**Protein content of parental human 253J bladder cancer cells (rows 1–468 of 2342)**

253J is a human bladder carcinoma cell line. The parental, drug-sensitive cells were grown in IMDM with 10% fetal bovine serum and no chemotherapy drugs. Whole-cell lysates were measured by data-independent acquisition mass spectrometry, as the baseline for derivatives made resistant to gemcitabine, cisplatin or both.

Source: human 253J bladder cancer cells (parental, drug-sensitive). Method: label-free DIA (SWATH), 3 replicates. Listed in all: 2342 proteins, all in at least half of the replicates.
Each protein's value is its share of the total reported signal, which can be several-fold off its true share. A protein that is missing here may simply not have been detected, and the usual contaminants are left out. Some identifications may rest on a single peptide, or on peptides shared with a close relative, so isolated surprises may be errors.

Macrophage migration inhibitory factor (MIF): 4.5%; Tubulin beta-4B chain (TUBB4B): 0.86%; Profilin-1 (PFN1): 0.82%; Large ribosomal subunit protein eL24 (RPL24): 0.69%; Large ribosomal subunit protein eL22 (RPL22): 0.67%; Small ribosomal subunit protein eS24 (RPS24): 0.64%; Serine/arginine-rich splicing factor 7 (SRSF7): 0.55%; Protein FAM162A (FAM162A): 0.51%; Actin-related protein 2/3 complex subunit 5 (ARPC5): 0.46%; Peptidyl-prolyl cis-trans isomerase A (PPIA): 0.41%; High mobility group protein B1 (HMGB1): 0.37%; Large ribosomal subunit protein eL14 (RPL14): 0.37%; Small nuclear ribonucleoprotein Sm D2 (SNRPD2): 0.31%; Prostaglandin E synthase 3 (PTGES3): 0.3%; Vimentin (VIM): 0.3%; Phosphoglycerate kinase 1 (PGK1): 0.27%; Prohibitin-2 (PHB2): 0.26%; Small ribosomal subunit protein eS4, X isoform (RPS4X): 0.26%; Polypyrimidine tract-binding protein 1 (PTBP1): 0.25%; Retinol dehydrogenase 10 (RDH10): 0.25%; Small ribosomal subunit protein eS10 (RPS10): 0.25%; Prefoldin subunit 1 (PFDN1): 0.24%; Aldehyde dehydrogenase 1A1 (ALDH1A1): 0.24%.
Annexin A5 (ANXA5): 0.24%; Poly(rC)-binding protein 1 (PCBP1): 0.23%; Protein S100-A11 (S100A11): 0.23%, seen in 2 of 3; Small ribosomal subunit protein eS7 (RPS7): 0.22%; Large ribosomal subunit protein uL5 (RPL11): 0.22%; Serine/arginine-rich splicing factor 6 (SRSF6): 0.22%; Small ribosomal subunit protein eS25 (RPS25): 0.21%; Proliferating cell nuclear antigen (PCNA): 0.21%; Acyl-protein thioesterase 1 (LYPLA1): 0.21%; Thioredoxin domain-containing protein 17 (TXNDC17): 0.21%; Small ribosomal subunit protein RACK1 (RACK1): 0.2%; Translationally-controlled tumor protein (TPT1): 0.2%; Small nuclear ribonucleoprotein Sm D1 (SNRPD1): 0.19%; Nucleoside diphosphate kinase B (NME2): 0.19%; Large ribosomal subunit protein uL15 (RPL27A): 0.19%; Rho-related GTP-binding protein RhoC (RHOC): 0.19%; Membrane-associated progesterone receptor component 2 (PGRMC2): 0.19%, seen in 2 of 3; Large ribosomal subunit protein eL19 (RPL19): 0.19%; Eukaryotic translation initiation factor 1 (EIF1): 0.18%; Prothymosin alpha (PTMA): 0.18%; Glyceraldehyde-3-phosphate dehydrogenase (GAPDH): 0.18%; Large ribosomal subunit protein uL10 (RPLP0): 0.18%; Barrier-to-autointegration factor (BANF1): 0.18%.
U6 snRNA-associated Sm-like protein LSm3 (LSM3): 0.17%; Alpha-enolase (ENO1): 0.17%; Small ribosomal subunit protein eS12 (RPS12): 0.17%; Heterogeneous nuclear ribonucleoprotein H (HNRNPH1): 0.17%; RNA-binding protein FXR1 (FXR1): 0.16%; Large ribosomal subunit protein eL38 (RPL38): 0.16%; Tropomyosin beta chain (TPM2): 0.16%; Small ribosomal subunit protein uS13 (RPS18): 0.16%; Elongation factor 1-delta (EEF1D): 0.16%; Protein CutA (CUTA): 0.16%; Small nuclear ribonucleoprotein F (SNRPF): 0.16%, seen in 2 of 3; 14-3-3 protein epsilon (YWHAE): 0.16%; ATP synthase F(0) complex subunit f, mitochondrial (ATP5MF): 0.16%; Protein-glutamine gamma-glutamyltransferase 2 (TGM2): 0.16%; Large ribosomal subunit protein eL43 (RPL37A): 0.16%; ATP synthase F(1) complex subunit alpha, mitochondrial (ATP5F1A): 0.16%; ELAV-like protein 1 (ELAVL1): 0.15%; Actin-related protein 2/3 complex subunit 4 (ARPC4): 0.15%; Ubiquitin-conjugating enzyme E2 variant 1 (UBE2V1): 0.15%; Histone H4 (H4C1): 0.15%; Annexin A1 (ANXA1): 0.14%; Large ribosomal subunit protein eL30 (RPL30): 0.14%; Prefoldin subunit 3 (VBP1): 0.14%.
Phosphoserine phosphatase (PSPH): 0.14%; Heterogeneous nuclear ribonucleoprotein M (HNRNPM): 0.14%; GTP-binding nuclear protein Ran (RAN): 0.14%; CD44 antigen (CD44): 0.14%; Vitamin K epoxide reductase complex subunit 1 (VKORC1): 0.14%; Eukaryotic translation initiation factor 5A-1 (EIF5A): 0.14%; Fructose-bisphosphate aldolase A (ALDOA): 0.14%; Small ribosomal subunit protein eS26 (RPS26): 0.14%; Uncharacterized protein C11orf98 (C11orf98): 0.14%; Heterogeneous nuclear ribonucleoprotein K (HNRNPK): 0.14%; Large ribosomal subunit protein P1 (RPLP1): 0.13%; Thioredoxin domain-containing protein 12 (TXNDC12): 0.13%; KH domain-containing, RNA-binding, signal transduction-associated protein 1 (KHDRBS1): 0.13%; Tropomyosin alpha-3 chain (TPM3): 0.13%; Large ribosomal subunit protein uL4 (RPL4): 0.13%; Large ribosomal subunit protein eL31 (RPL31): 0.13%, seen in 2 of 3; Sarcolemmal membrane-associated protein (SLMAP): 0.13%; Signal recognition particle 14 kDa protein (SRP14): 0.13%; Chloride intracellular channel protein 1 (CLIC1): 0.13%; Acidic leucine-rich nuclear phosphoprotein 32 family member B (ANP32B): 0.13%; Large ribosomal subunit protein uL18 (RPL5): 0.12%; Desmin (DES): 0.12%; BolA-like protein 2 (BOLA2): 0.12%.
N-acetylneuraminate-9-phosphate synthase (NANS): 0.12%; Cofilin-1 (CFL1): 0.12%; Peptidyl-prolyl cis-trans isomerase FKBP1A (FKBP1A): 0.12%; Peroxiredoxin-5, mitochondrial (PRDX5): 0.12%; SERPINE1 mRNA-binding protein 1 (SERBP1): 0.12%; Calpain small subunit 1 (CAPNS1): 0.12%; Small ribosomal subunit protein uS5 (RPS2): 0.12%; Far upstream element-binding protein 1 (FUBP1): 0.12%; Platelet-activating factor acetylhydrolase IB subunit alpha2 (PAFAH1B2): 0.12%; Elongation factor 1-gamma (EEF1G): 0.12%; Proteasome subunit beta type-4 (PSMB4): 0.12%; Rab-like protein 3 (RABL3): 0.12%; Galectin-1 (LGALS1): 0.12%; Myeloid-derived growth factor (MYDGF): 0.12%; Elongation factor 1-beta (EEF1B2): 0.11%; Cystatin-B (CSTB): 0.11%; Very-long-chain enoyl-CoA reductase (TECR): 0.11%, seen in 2 of 3; Cytoskeleton-associated protein 4 (CKAP4): 0.11%; Heterogeneous nuclear ribonucleoproteins C1/C2 (HNRNPC): 0.11%, seen in 2 of 3; Protein dpy-30 homolog (DPY30): 0.11%; Ubiquitin-conjugating enzyme E2 N (UBE2N): 0.11%; Splicing factor, proline- and glutamine-rich (SFPQ): 0.11%; Proteasome subunit beta type-6 (PSMB6): 0.11%.
Calcium-regulated heat-stable protein 1 (CARHSP1): 0.11%; Heterogeneous nuclear ribonucleoprotein L (HNRNPL): 0.11%; BUB3-interacting and GLEBS motif-containing protein ZNF207 (ZNF207): 0.11%; Lysosome-associated membrane glycoprotein 1 (LAMP1): 0.11%; Carbonyl reductase [NADPH] 1 (CBR1): 0.11%; Proteasome subunit alpha type-2 (PSMA2): 0.11%; Proteasome subunit beta type-3 (PSMB3): 0.11%; Neutral amino acid transporter B(0) (SLC1A5): 0.11%; Large ribosomal subunit protein eL21 (RPL21): 0.11%; Heterogeneous nuclear ribonucleoprotein A0 (HNRNPA0): 0.1%; Heterogeneous nuclear ribonucleoprotein A/B (HNRNPAB): 0.1%; Carbonic anhydrase 2 (CA2): 0.1%; Ras-related protein Rab-1A (RAB1A): 0.1%; Elongation factor 2 (EEF2): 0.1%; Superoxide dismutase [Cu-Zn] (SOD1): 0.1%; Hexokinase HKDC1 (HKDC1): 0.1%; Hsp90 co-chaperone Cdc37 (CDC37): 0.1%; Prefoldin subunit 2 (PFDN2): 0.1%; Ubiquitin-like FUBI-ribosomal protein eS30 fusion protein (FAU): 0.1%; Activated RNA polymerase II transcriptional coactivator p15 (SUB1): 0.1%; Tax1-binding protein 3 (TAX1BP3): 0.1%; Growth/differentiation factor 15 (GDF15): 0.1%; Large ribosomal subunit protein eL20 (RPL18A): 0.099%.
Prohibitin 1 (PHB1): 0.099%; Small ribosomal subunit protein uS4 (RPS9): 0.098%; Thioredoxin-dependent peroxide reductase, mitochondrial (PRDX3): 0.097%; Endoplasmin (HSP90B1): 0.097%; Protein phosphatase 1 regulatory subunit 14B (PPP1R14B): 0.097%; Myosin light polypeptide 6 (MYL6): 0.096%; Fatty acid-binding protein 5 (FABP5): 0.096%; Phosphoribosyltransferase domain-containing protein 1 (PRTFDC1): 0.095%; Ras-related protein Rab-7a (RAB7A): 0.095%; ATP synthase peripheral stalk subunit F6, mitochondrial (ATP5PF): 0.095%; Small ribosomal subunit protein eS1 (RPS3A): 0.095%; 5-hydroxymethyl-dUMP N-hydrolase (DNPH1): 0.095%; Heat shock-related 70 kDa protein 2 (HSPA2): 0.095%; Interleukin enhancer-binding factor 2 (ILF2): 0.095%; Protein disulfide-isomerase A4 (PDIA4): 0.095%; Serine/arginine-rich splicing factor 9 (SRSF9): 0.093%; 10 kDa heat shock protein, mitochondrial (HSPE1): 0.093%; Large ribosomal subunit protein P2 (RPLP2): 0.093%; Phosphatidylethanolamine-binding protein 1 (PEBP1): 0.093%; Glutamate--cysteine ligase regulatory subunit (GCLM): 0.093%; Oligosaccharyltransferase complex subunit OSTC (OSTC): 0.093%; Large ribosomal subunit protein eL36 (RPL36): 0.092%; RNA-binding protein FUS (FUS): 0.092%.
RNA-binding protein 14 (RBM14): 0.092%; Stathmin (STMN1): 0.091%; Nucleoplasmin-3 (NPM3): 0.091%; Small ribosomal subunit protein eS19 (RPS19): 0.091%; Polyadenylate-binding protein 1 (PABPC1): 0.091%; Small ribosomal subunit protein uS2 (RPSA): 0.091%; Neudesin (NENF): 0.091%; Endothelial differentiation-related factor 1 (EDF1): 0.09%; Serine/threonine-protein phosphatase 5 (PPP5C): 0.09%; Actin-like protein 6A (ACTL6A): 0.09%; Pyruvate dehydrogenase E1 component subunit beta, mitochondrial (PDHB): 0.09%; Cathepsin D (CTSD): 0.09%; Proteasome subunit beta type-7 (PSMB7): 0.09%, seen in 2 of 3; Ras-related protein Rab-8A (RAB8A): 0.089%; F-actin-capping protein subunit alpha-1 (CAPZA1): 0.089%; Heterogeneous nuclear ribonucleoprotein U (HNRNPU): 0.089%; 60 kDa heat shock protein, mitochondrial (HSPD1): 0.089%; E3 ubiquitin-protein ligase UBR5 (UBR5): 0.088%; Triosephosphate isomerase (TPI1): 0.088%; Dolichyl-diphosphooligosaccharide--protein glycosyltransferase 48 kDa subunit (DDOST): 0.088%; Peroxiredoxin-4 (PRDX4): 0.088%; Methylosome subunit pICln (CLNS1A): 0.088%; Glucose-6-phosphate 1-dehydrogenase (G6PD): 0.087%.
Rho-related GTP-binding protein RhoH (RHOH): 0.087%; Peroxiredoxin-1 (PRDX1): 0.087%; Large ribosomal subunit protein uL22 (RPL17): 0.087%; Cytochrome c oxidase subunit 2 (MT-CO2): 0.086%; Protein TFG (TFG): 0.086%; Far upstream element-binding protein 2 (KHSRP): 0.086%; T-complex protein 1 subunit theta (CCT8): 0.085%; Leucine-rich repeat-containing protein 59 (LRRC59): 0.085%; Eukaryotic initiation factor 4A-I (EIF4A1): 0.085%; Prelamin-A/C (LMNA): 0.084%; Annexin A4 (ANXA4): 0.084%; Small ribosomal subunit protein uS7 (RPS5): 0.084%; High mobility group protein B2 (HMGB2): 0.084%, seen in 2 of 3; Procollagen-lysine,2-oxoglutarate 5-dioxygenase 2 (PLOD2): 0.084%; Large ribosomal subunit protein eL33 (RPL35A): 0.083%; Nucleolar RNA helicase 2 (DDX21): 0.083%; Small ribosomal subunit protein uS12 (RPS23): 0.083%; Integral membrane protein 2B (ITM2B): 0.083%, seen in 2 of 3; Large ribosomal subunit protein uL11 (RPL12): 0.083%; Thioredoxin-like protein 1 (TXNL1): 0.083%; Carnitine O-palmitoyltransferase 1, liver isoform (CPT1A): 0.083%, seen in 2 of 3; 6-phosphogluconolactonase (PGLS): 0.083%; Ras-related protein Rap-2b (RAP2B): 0.082%.
Clathrin heavy chain 1 (CLTC): 0.081%; Malate dehydrogenase, cytoplasmic (MDH1): 0.081%; Aldo-keto reductase family 1 member B1 (AKR1B1): 0.081%; Low molecular weight phosphotyrosine protein phosphatase (ACP1): 0.08%; Endoplasmic reticulum chaperone BiP (HSPA5): 0.08%; Small ribosomal subunit protein uS3 (RPS3): 0.08%; Adenylosuccinate synthetase isozyme 2 (ADSS2): 0.08%; Heat shock protein HSP 90-alpha (HSP90AA1): 0.079%; Keratin, type II cytoskeletal 8 (KRT8): 0.079%; Large ribosomal subunit protein eL15 (RPL15): 0.079%; Filamin-A (FLNA): 0.079%; Ubiquitin-like modifier-activating enzyme 1 (UBA1): 0.079%; Large ribosomal subunit protein eL18 (RPL18): 0.079%; Solute carrier family 25 member 3 (SLC25A3): 0.079%, seen in 2 of 3; Fascin (FSCN1): 0.079%; Methionine adenosyltransferase 2 subunit beta (MAT2B): 0.078%; Tubulin alpha-4A chain (TUBA4A): 0.078%; Transcription factor A, mitochondrial (TFAM): 0.078%; G-protein coupled receptor family C group 5 member C (GPRC5C): 0.078%; CD276 antigen (CD276): 0.078%; Single-stranded DNA-binding protein, mitochondrial (SSBP1): 0.078%; Cyclin-dependent kinase 1 (CDK1): 0.077%; Probable ATP-dependent RNA helicase DDX5 (DDX5): 0.077%.
Splicing factor 3B subunit 4 (SF3B4): 0.077%; Endoplasmic reticulum resident protein 29 (ERP29): 0.077%; Heat shock protein beta-8 (HSPB8): 0.077%; Prosaposin (PSAP): 0.076%; Ubiquitin-fold modifier 1 (UFM1): 0.076%, seen in 2 of 3; Hsp70-binding protein 1 (HSPBP1): 0.075%; Delta(24)-sterol reductase (DHCR24): 0.075%; Histone H1.4 (H1-4): 0.075%; Succinate--CoA ligase [ADP/GDP-forming] subunit alpha, mitochondrial (SUCLG1): 0.075%; Filamin-B (FLNB): 0.075%; Fumarylacetoacetase (FAH): 0.074%; Histone H1.3 (H1-3): 0.074%, seen in 2 of 3; Serine hydroxymethyltransferase, mitochondrial (SHMT2): 0.074%; Zyxin (ZYX): 0.074%; D-aminoacyl-tRNA deacylase 1 (DTD1): 0.074%; Proteasome subunit alpha type-4 (PSMA4): 0.074%; Adenine phosphoribosyltransferase (APRT): 0.074%; Small COPII coat GTPase SAR1A (SAR1A): 0.074%; Jupiter microtubule associated homolog 2 (JPT2): 0.074%; Tubulin-specific chaperone A (TBCA): 0.074%; ATP synthase F(0) complex subunit e, mitochondrial (ATP5ME): 0.073%; Biliverdin reductase A (BLVRA): 0.073%; Destrin (DSTN): 0.073%.
Large ribosomal subunit protein eL27 (RPL27): 0.072%; Small ribosomal subunit protein uS10 (RPS20): 0.072%; Proteasome subunit alpha type-5 (PSMA5): 0.072%; Protein cholesin (CHLSN): 0.072%; DNA replication licensing factor MCM5 (MCM5): 0.072%; Proliferation-associated protein 2G4 (PA2G4): 0.072%; Profilin-2 (PFN2): 0.072%, seen in 2 of 3; RuvB-like 2 (RUVBL2): 0.072%; Small ribosomal subunit protein eS8 (RPS8): 0.072%; Clathrin light chain A (CLTA): 0.071%; Ragulator complex protein LAMTOR5 (LAMTOR5): 0.071%; Large ribosomal subunit protein eL8 (RPL7A): 0.071%; Sodium/potassium-transporting ATPase subunit alpha-1 (ATP1A1): 0.07%; Putative nascent polypeptide-associated complex subunit alpha-like protein (NACA4P): 0.07%; 26S proteasome non-ATPase regulatory subunit 14 (PSMD14): 0.07%; Synaptic vesicle membrane protein VAT-1 homolog (VAT1): 0.07%; MAPK-interacting and spindle-stabilizing protein-like (MAPK1IP1L): 0.069%, seen in 2 of 3; Enoyl-CoA hydratase, mitochondrial (ECHS1): 0.069%; Dolichyl-diphosphooligosaccharide--protein glycosyltransferase subunit 1 (RPN1): 0.069%; Transportin-1 (TNPO1): 0.069%; Peroxiredoxin-6 (PRDX6): 0.069%; Eukaryotic translation initiation factor 3 subunit F (EIF3F): 0.069%; Sodium-coupled neutral amino acid symporter 2 (SLC38A2): 0.068%.
Receptor expression-enhancing protein 5 (REEP5): 0.068%, seen in 2 of 3; Serine/arginine-rich splicing factor 3 (SRSF3): 0.068%; 26S proteasome non-ATPase regulatory subunit 5 (PSMD5): 0.068%, seen in 2 of 3; Alpha-centractin (ACTR1A): 0.068%; Large ribosomal subunit protein uL6 (RPL9): 0.068%; T-complex protein 1 subunit zeta (CCT6A): 0.067%; Ribonucleoside-diphosphate reductase subunit M2 (RRM2): 0.067%; Purine nucleoside phosphorylase (PNP): 0.067%; CXXC motif containing zinc binding protein (CZIB): 0.067%; Trifunctional enzyme subunit beta, mitochondrial (HADHB): 0.067%; Quinone oxidoreductase (CRYZ): 0.067%; Cullin-2 (CUL2): 0.066%; ADP-sugar pyrophosphatase (NUDT5): 0.066%; GTP-binding protein 4 (GTPBP4): 0.066%; Lanosterol synthase (LSS): 0.066%; Transitional endoplasmic reticulum ATPase (VCP): 0.066%; Sequestosome-1 (SQSTM1): 0.065%; Protein FAM98A (FAM98A): 0.065%; DNA-directed RNA polymerase I subunit RPA34 (POLR1G): 0.065%; ATP synthase F(0) complex subunit g, mitochondrial (ATP5MG): 0.064%, seen in 2 of 3; Eukaryotic translation initiation factor 4B (EIF4B): 0.064%; Thioredoxin reductase 1, cytoplasmic (TXNRD1): 0.064%; Glucosidase 2 subunit beta (PRKCSH): 0.064%.
Coronin-1C (CORO1C): 0.064%; Aldo-keto reductase family 1 member C3 (AKR1C3): 0.064%; Nuclear receptor 2C2-associated protein (NR2C2AP): 0.063%; NAD(P)H dehydrogenase [quinone] 1 (NQO1): 0.063%; Calcineurin B homologous protein 1 (CHP1): 0.062%; 14-3-3 protein theta (YWHAQ): 0.062%; Thioredoxin-related transmembrane protein 1 (TMX1): 0.062%; Nucleolar protein 6 (NOL6): 0.062%; Proteasome subunit alpha type-6 (PSMA6): 0.062%; Chromobox protein homolog 3 (CBX3): 0.062%; Large ribosomal subunit protein uL23 (RPL23A): 0.062%; Reticulocalbin-1 (RCN1): 0.062%; Golgin subfamily A member 2 (GOLGA2): 0.062%; Myosin-9 (MYH9): 0.062%; Thioredoxin-related transmembrane protein 2 (TMX2): 0.062%, seen in 2 of 3; Large ribosomal subunit protein uL29 (RPL35): 0.062%; 26S proteasome regulatory subunit 7 (PSMC2): 0.062%; Mitochondrial import inner membrane translocase subunit Tim13 (TIMM13): 0.061%, seen in 2 of 3; E3 ubiquitin-protein ligase CHIP (STUB1): 0.061%; Eukaryotic translation initiation factor 3 subunit I (EIF3I): 0.061%; DNA topoisomerase 1 (TOP1): 0.061%, seen in 2 of 3; Transketolase (TKT): 0.061%; Polyadenylate-binding protein 4 (PABPC4): 0.061%.
26S proteasome non-ATPase regulatory subunit 1 (PSMD1): 0.061%; Heat shock protein 75 kDa, mitochondrial (TRAP1): 0.061%; Synaptosomal-associated protein 23 (SNAP23): 0.061%; Inositol-3-phosphate synthase 1 (ISYNA1): 0.061%; Adenosylhomocysteinase (AHCY): 0.06%; Malate dehydrogenase, mitochondrial (MDH2): 0.06%; U2 small nuclear ribonucleoprotein A' (SNRPA1): 0.06%; Peptidyl-tRNA hydrolase 2, mitochondrial (PTRH2): 0.06%; Microtubule-associated protein RP/EB family member 1 (MAPRE1): 0.06%; ATP synthase peripheral stalk subunit d, mitochondrial (ATP5PD): 0.06%; Eukaryotic translation initiation factor 4H (EIF4H): 0.059%; Small ribosomal subunit protein uS8 (RPS15A): 0.059%; Glutaredoxin-3 (GLRX3): 0.059%; Nucleophosmin (NPM1): 0.059%; Nucleosome assembly protein 1-like 1 (NAP1L1): 0.059%; Phosphoglycerate mutase 1 (PGAM1): 0.059%; Ubiquitin-conjugating enzyme E2 A (UBE2A): 0.059%; Transferrin receptor protein 1 (TFRC): 0.059%; Eukaryotic translation initiation factor 6 (EIF6): 0.059%; Malectin (MLEC): 0.059%, seen in 2 of 3; Mitochondrial import inner membrane translocase subunit Tim8 A (TIMM8A): 0.058%, seen in 2 of 3; Stress-70 protein, mitochondrial (HSPA9): 0.058%; Peptidyl-prolyl cis-trans isomerase FKBP10 (FKBP10): 0.058%.
Interleukin enhancer-binding factor 3 (ILF3): 0.058%; Desmoglein-3 (DSG3): 0.058%; Ubiquitin-like protein NEDD8 (NEDD8): 0.058%; MYG1 exonuclease (MYG1): 0.058%; Intercellular adhesion molecule 1 (ICAM1): 0.058%; Transcription elongation factor SPT6 (SUPT6H): 0.058%, seen in 2 of 3; Non-selective voltage-gated ion channel VDAC1 (VDAC1): 0.058%; Replication factor C subunit 2 (RFC2): 0.058%; Syndecan-1 (SDC1): 0.058%; Transformer-2 protein homolog beta (TRA2B): 0.058%; Glutaminase kidney isoform, mitochondrial (GLS): 0.058%; Sorcin (SRI): 0.057%; DNA replication licensing factor MCM7 (MCM7): 0.057%; Poly(rC)-binding protein 2 (PCBP2): 0.057%; UDP-glucuronosyltransferase 1A6 (UGT1A6): 0.057%, seen in 2 of 3; Small ribosomal subunit protein uS15 (RPS13): 0.057%; Vesicle-associated membrane protein-associated protein A (VAPA): 0.057%; Heterogeneous nuclear ribonucleoprotein A1 (HNRNPA1): 0.057%; Annexin A2 (ANXA2): 0.057%; S-adenosylmethionine synthase isoform type-2 (MAT2A): 0.057%; NADPH--cytochrome P450 reductase (POR): 0.057%, seen in 2 of 3; SPARC (SPARC): 0.057%; Alpha- and gamma-adaptin-binding protein p34 (AAGAB): 0.057%, seen in 2 of 3.
Cellular retinoic acid-binding protein 2 (CRABP2): 0.056%; 14-3-3 protein gamma (YWHAG): 0.056%; Transaldolase (TALDO1): 0.056%; Sarcoplasmic/endoplasmic reticulum calcium ATPase 2 (ATP2A2): 0.056%, seen in 2 of 3; Protein disulfide-isomerase A6 (PDIA6): 0.056%; Pre-mRNA-processing factor 40 homolog A (PRPF40A): 0.056%; Ribosomal L1 domain-containing protein 1 (RSL1D1): 0.056%; Nicotinamide N-methyltransferase (NNMT): 0.055%; ATPase family AAA domain-containing protein 3A (ATAD3A): 0.055%; Late secretory pathway protein AVL9 homolog (AVL9): 0.055%, seen in 2 of 3; NEDD8-conjugating enzyme Ubc12 (UBE2M): 0.054%; Programmed cell death protein 6 (PDCD6): 0.054%; Sorting nexin-3 (SNX3): 0.054%, seen in 2 of 3; Ras GTPase-activating-like protein IQGAP2 (IQGAP2): 0.054%; 28S rRNA (cytosine(4447)-C(5))-methyltransferase (NOP2): 0.054%; Protein LSM12 (LSM12): 0.054%; Fatty acid CoA ligase Acsl3 (ACSL3): 0.053%, seen in 2 of 3; Coatomer subunit beta' (COPB2): 0.053%; DAZ-associated protein 1 (DAZAP1): 0.053%; Spermidine synthase (SRM): 0.053%; Large ribosomal subunit protein eL28 (RPL28): 0.053%, seen in 2 of 3; Signal recognition particle 9 kDa protein (SRP9): 0.053%, seen in 2 of 3; Major vault protein (MVP): 0.053%.
Cleavage stimulation factor subunit 2 (CSTF2): 0.053%; Coiled-coil domain-containing protein 124 (CCDC124): 0.053%; Glutathione S-transferase omega-1 (GSTO1): 0.053%; Non-selective voltage-gated ion channel VDAC2 (VDAC2): 0.052%; Nucleoside diphosphate kinase A (NME1): 0.052%; Importin subunit alpha-1 (KPNA2): 0.052%; 28 kDa heat- and acid-stable phosphoprotein (PDAP1): 0.052%; N-alpha-acetyltransferase 10 (NAA10): 0.052%, seen in 2 of 3; V-type proton ATPase subunit G 1 (ATP6V1G1): 0.052%, seen in 2 of 3; Cyclin-dependent kinase 5 (CDK5): 0.052%; Dihydropyrimidinase-related protein 3 (DPYSL3): 0.052%; Secretory carrier-associated membrane protein 2 (SCAMP2): 0.052%; X-ray repair cross-complementing protein 5 (XRCC5): 0.051%; Ras GTPase-activating-like protein IQGAP1 (IQGAP1): 0.051%; Small nuclear ribonucleoprotein Sm D3 (SNRPD3): 0.051%; Ras-related protein Rab-5C (RAB5C): 0.051%, seen in 2 of 3; Thymidylate kinase (DTYMK): 0.051%; Probable rRNA-processing protein EBP2 (EBNA1BP2): 0.051%; Histone deacetylase complex subunit SAP18 (SAP18): 0.051%, seen in 2 of 3; Golgin subfamily A member 4 (GOLGA4): 0.051%; Peptidyl-prolyl cis-trans isomerase FKBP4 (FKBP4): 0.051%; Programmed cell death protein 5 (PDCD5): 0.051%; CD9 antigen (CD9): 0.051%, seen in 2 of 3.
Glucose-6-phosphate isomerase (GPI): 0.051%; D-3-phosphoglycerate dehydrogenase (PHGDH): 0.051%; Trifunctional purine biosynthetic protein adenosine-3 (GART): 0.051%; Arginine--tRNA ligase, cytoplasmic (RARS1): 0.05%; ATP synthase F(1) complex subunit beta, mitochondrial (ATP5F1B): 0.05%; Ras GTPase-activating protein-binding protein 1 (G3BP1): 0.05%; LIM and SH3 domain protein 1 (LASP1): 0.05%; Small ribosomal subunit protein uS9 (RPS16): 0.05%; 26S proteasome non-ATPase regulatory subunit 13 (PSMD13): 0.05%; Stomatin (STOM): 0.05%; Ribonuclease inhibitor (RNH1): 0.05%; Retrotransposon-derived protein PEG10 (PEG10): 0.05%; T-complex protein 1 subunit alpha (TCP1): 0.05%; Cell surface hyaluronidase CEMIP2 (CEMIP2): 0.05%; U1 small nuclear ribonucleoprotein C (SNRPC): 0.049%; Cytochrome c oxidase subunit 4 isoform 1, mitochondrial (COX4I1): 0.049%, seen in 2 of 3; Putative protein-lysine deacylase ABHD14B (ABHD14B): 0.049%; Probable ATP-dependent RNA helicase DDX47 (DDX47): 0.049%; Glyoxalase domain-containing protein 4 (GLOD4): 0.049%; 26S proteasome non-ATPase regulatory subunit 9 (PSMD9): 0.049%; Deoxynucleotidyltransferase terminal-interacting protein 2 (DNTTIP2): 0.049%; Nucleolin (NCL): 0.049%; Probable ATP-dependent RNA helicase DDX17 (DDX17): 0.048%.
Secretory carrier-associated membrane protein 4 (SCAMP4): 0.048%, seen in 2 of 3; NADH dehydrogenase [ubiquinone] iron-sulfur protein 8, mitochondrial (NDUFS8): 0.048%; Peroxiredoxin-2 (PRDX2): 0.048%; Vacuolar protein sorting-associated protein VTA1 homolog (VTA1): 0.048%; Actin-related protein 3 (ACTR3): 0.048%; Glutathione S-transferase P (GSTP1): 0.048%; Monofunctional C1-tetrahydrofolate synthase, mitochondrial (MTHFD1L): 0.048%; Heme oxygenase 1 (HMOX1): 0.047%; Proton-coupled zinc antiporter SLC30A1 (SLC30A1): 0.047%; Puromycin-sensitive aminopeptidase (NPEPPS): 0.047%; Ubiquitin-associated domain-containing protein 2 (UBAC2): 0.047%, seen in 2 of 3; Heat shock protein HSP 90-beta (HSP90AB1): 0.047%; Ribosomal RNA small subunit methyltransferase NEP1 (EMG1): 0.047%; Uridine phosphorylase 1 (UPP1): 0.047%; Calpain-2 catalytic subunit (CAPN2): 0.047%; TAR DNA-binding protein 43 (TARDBP): 0.047%; La-related protein 4 (LARP4): 0.047%; C-1-tetrahydrofolate synthase, cytoplasmic (MTHFD1): 0.047%; Eukaryotic peptide chain release factor GTP-binding subunit ERF3A (GSPT1): 0.047%; Protein disulfide-isomerase (P4HB): 0.047%; Cartilage-associated protein (CRTAP): 0.046%; Matrix metalloproteinase-14 (MMP14): 0.046%; Large ribosomal subunit protein uL3 (RPL3): 0.046%.
Peptidyl-prolyl cis-trans isomerase B (PPIB): 0.046%; Calcyclin-binding protein (CACYBP): 0.046%; Prenylated Rab acceptor protein 1 (RABAC1): 0.046%; Eukaryotic translation initiation factor 3 subunit J (EIF3J): 0.046%; Ran-specific GTPase-activating protein (RANBP1): 0.046%; Rho guanine nucleotide exchange factor 1 (ARHGEF1): 0.046%, seen in 2 of 3; Large ribosomal subunit protein uL1 (RPL10A): 0.046%; Eukaryotic translation initiation factor 3 subunit D (EIF3D): 0.046%.

Vimentin is among the most abundant proteins, and the retinoid-metabolizing enzymes ALDH1A1 and RDH10 also rank high, an unusual feature of this line. Glycolytic GAPDH and PGK1, the annexin ANXA5 and many ribosomal proteins complete the top.